== PF3D7_1310300 (Zinc finger protein, putative), Plasmodium falciparum ==

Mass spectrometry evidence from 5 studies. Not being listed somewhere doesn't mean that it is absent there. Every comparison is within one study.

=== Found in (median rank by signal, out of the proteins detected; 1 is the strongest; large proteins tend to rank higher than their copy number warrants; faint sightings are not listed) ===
- stage V gametocytes	#1100 of 2300 (1 study)
- cultured cells (Plasmodium falciparum with Homo sapiens)	#1200 of 2600 (1 study)
- gametocytes	#2200 of 4700 (1 study)
- cultured cells	#2100 of 3800 (2 studies, 2000 to 2200)
- asexual blood stage (Plasmodium falciparum with Homo sapiens)	#3000 of 5900 (1 study)